# Neutral lipids and sphingolipids in the canine cancer cell line Tyler1 (positive-ion lipidomics)

Tyler1 cells, part of a canine tumour cell line panel assessed for ferroptosis sensitivity, were cultured without treatment in serum-supplemented RPMI, harvested by trypsinisation and washed before lipid extraction. Positive-ion LC-MS detects storage and signalling lipids such as triacylglycerols, diacylglycerols and cholesteryl esters, together with ceramides, glycosphingolipids and sphingomyelins. Ferroptosis depends on the peroxidation of polyunsaturated fatty acyl chains, which makes the unsaturation of cellular lipids relevant.

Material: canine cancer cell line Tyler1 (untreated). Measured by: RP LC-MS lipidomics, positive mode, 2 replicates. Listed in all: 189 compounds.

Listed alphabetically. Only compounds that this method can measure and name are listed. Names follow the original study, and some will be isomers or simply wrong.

molecule,found in
CE 16:0,2/2
CE 16:1,2/2
CE 17:1,2/2
CE 18:1,2/2
CE 18:2,2/2
CE 18:3,2/2
CE 20:1,2/2
CE 20:2,2/2
CE 20:3,2/2
CE 20:4,2/2
CE 20:5,2/2
CE 22:3,2/2
CE 22:4,2/2
CE 22:5,2/2
CE 22:6,2/2
CE 24:4,2/2
Cer 18:0;O2/16:0,2/2
Cer 18:0;O2/22:0,2/2
Cer 18:0;O2/24:0,2/2
Cer 18:0;O2/24:0;O2 (tentative),2/2
Cer 18:0;O2/24:1,2/2
Cer 18:1;O/22:0,2/2
Cer 18:1;O/24:0,2/2
Cer 18:1;O/24:1,2/2
Cer 18:1;O2/14:0,2/2
Cer 18:1;O2/15:0,2/2
Cer 18:1;O2/16:0,2/2
Cer 18:1;O2/18:0,2/2
Cer 18:1;O2/20:0,2/2
Cer 18:1;O2/22:0,2/2
Cer 18:1;O2/22:1,2/2
Cer 18:1;O2/23:0,2/2
Cer 18:1;O2/24:0,2/2
Cer 18:1;O2/24:1,2/2
Cer 18:1;O2/26:0,2/2
Cer 18:1;O2/26:1,2/2
Cer 18:2;O2/16:0,2/2
Cer 18:2;O2/22:0,2/2
Cer 18:2;O2/23:0,2/2
Cer 18:2;O2/24:0,2/2
Cer 18:2;O2/26:0,2/2
Cer 19:1;O2/24:0,2/2
Coenzyme Q10,2/2
DG 14:0_16:0,2/2
DG 14:0_16:1,2/2
DG 15:0_15:0,2/2
DG 16:0_16:0,2/2
DG 16:0_16:1,2/2
DG 16:0_17:1,2/2
DG 16:0_18:0,2/2
DG 16:0_18:1,2/2
DG 16:0_20:3,2/2
DG 16:0_20:4,2/2
DG 16:0_22:0,2/2
DG 16:0_22:1,2/2
DG 16:0_24:0,2/2
DG 16:0_24:1,2/2
DG 16:1_16:1,2/2
DG 16:1_18:1,2/2
DG 16:1_21:0,2/2
DG 16:1_24:0,1/2
DG 17:2_18:0,2/2
DG 18:0_18:0,2/2
DG 18:0_18:1,2/2
DG 18:0_20:2,2/2
DG 18:0_20:4,2/2
DG 18:0_22:3 (tentative),1/2
DG 18:0_22:4,2/2
DG 18:0_22:5,2/2
DG 18:1_18:1,2/2
DG 18:1_18:2,2/2
DG 18:1_19:1,2/2
DG 18:1_20:2,2/2
DG 18:1_20:4,2/2
DG 18:1_22:1,2/2
DG 18:1_22:2,2/2
DG 18:1_22:3 (tentative),1/2
DG 18:1_22:4,2/2
DG 18:1_22:5,2/2
DG 18:1_22:6,2/2
DG 18:1_24:0,2/2
DG 18:1_24:1,2/2
Hex2Cer 18:1;O2/16:0,2/2
Hex2Cer 18:1;O2/24:0,2/2
Hex2Cer 18:1;O2/24:1,2/2
Hex3Cer 18:1;O2/24:0,2/2
Hex3Cer 18:1;O2/24:1,2/2
Hex3Cer 18:1;O2/26:1,2/2
HexCer 18:0;O2/16:0;O,2/2
HexCer 18:1;O2/16:0,2/2
HexCer 18:1;O2/22:0,2/2
HexCer 18:1;O2/23:0,2/2
HexCer 18:1;O2/24:0,2/2
HexCer 18:1;O2/24:0;O,2/2
HexCer 18:1;O2/26:0,2/2
HexCer 18:1;O2/26:1,2/2
SM 32:0;O2,2/2
SM 32:1;O2,2/2
SM 32:2;O2,2/2
SM 33:0;O2,2/2
SM 33:1;O2,2/2
SM 34:0;O2,2/2
SM 34:1;O2,2/2
SM 34:2;O2,2/2
SM 35:1;O2,2/2
SM 36:0;O2,2/2
SM 36:1;O2,2/2
SM 36:2;O2,2/2
SM 38:0;O2,2/2
SM 38:1;O2,2/2
SM 38:2;O2,2/2
SM 40:0;O2,2/2
SM 40:1;O2,2/2
SM 41:1;O2,2/2
SM 42:1;O2,2/2
SM 42:2;O2,2/2
SM 42:3;O2,2/2
SM 44:1;O2,2/2
SM 44:2;O2,2/2
ST 27:1;O,2/2
ST 27:2;O,2/2
TG 12:0_12:0_16:0,2/2
TG 12:0_14:0_16:0,2/2
TG 13:0_14:0_16:0,2/2
TG 14:0_14:0_16:0,2/2
TG 14:0_14:0_16:1,2/2
TG 14:0_14:1_16:1,2/2
TG 14:0_15:0_16:0,2/2
TG 14:0_15:0_18:1,2/2
TG 14:0_15:0_18:4,2/2
TG 14:0_16:0_16:0,2/2
TG 14:0_16:0_16:1,2/2
TG 14:0_16:0_18:1,2/2
TG 14:0_16:1_16:1,2/2
TG 14:0_16:1_17:1,2/2
TG 14:0_16:1_18:1,2/2
TG 14:1_15:0_16:1,2/2
TG 14:1_16:1_18:1,2/2
TG 14:1_16:1_18:2,2/2
TG 15:0_16:0_16:0,2/2
TG 15:0_16:0_18:1,2/2
TG 15:0_16:1_18:1,2/2
TG 16:0_16:0_16:0,2/2
TG 16:0_16:0_18:0,2/2
TG 16:0_16:0_18:1,2/2
TG 16:0_16:0_24:0,1/2
TG 16:0_16:1_18:1,2/2
TG 16:0_16:1_22:6,2/2
TG 16:0_17:0_18:0,2/2
TG 16:0_17:0_18:1,2/2
TG 16:0_17:1_18:1,2/2
TG 16:0_18:0_18:0,2/2
TG 16:0_18:0_18:1,2/2
TG 16:0_18:0_20:0,2/2
TG 16:0_18:1_18:1,2/2
TG 16:0_18:1_22:0,2/2
TG 16:0_18:1_22:1,2/2
TG 16:0_18:1_24:0,2/2
TG 16:0_18:1_24:1,2/2
TG 16:0_18:2_20:4,2/2
TG 16:1_16:1_17:1,2/2
TG 16:1_16:1_18:1,2/2
TG 16:1_16:1_18:2,2/2
TG 16:1_16:1_20:5,2/2
TG 16:1_17:1_18:1,2/2
TG 16:1_17:1_18:2,2/2
TG 16:1_18:1_18:1,2/2
TG 16:1_18:1_18:2,2/2
TG 16:1_18:1_18:3,2/2
TG 16:1_18:1_20:3,2/2
TG 16:1_18:1_24:1,2/2
TG 17:0_18:0_18:1,2/2
TG 17:0_18:1_18:1,2/2
TG 17:1_18:1_18:1,2/2
TG 17:1_18:1_18:2,2/2
TG 18:0_18:0_18:1,2/2
TG 18:0_18:1_18:1,2/2
TG 18:0_18:1_19:1,2/2
TG 18:0_18:1_24:0,2/2
TG 18:1_18:1_18:1,2/2
TG 18:1_18:1_18:2,2/2
TG 18:1_18:1_20:1,2/2
TG 18:1_18:1_24:0,2/2
TG 18:1_18:1_24:1,2/2
TG 18:1_18:2_24:1,2/2
TG 18:1_19:0_22:1,1/2
TG 18:1_20:1_24:0,2/2
TG 18:1_20:1_24:1,2/2
TG 18:1_20:2_24:1,1/2

This line shows a broad triacylglycerol repertoire, including species carrying polyunsaturated chains such as TG 16:0_16:1_22:6, TG 16:1_16:1_20:5 and TG 16:0_18:2_20:4. Cholesteryl esters span saturated through highly unsaturated acyl chains (16:0 to 22:6).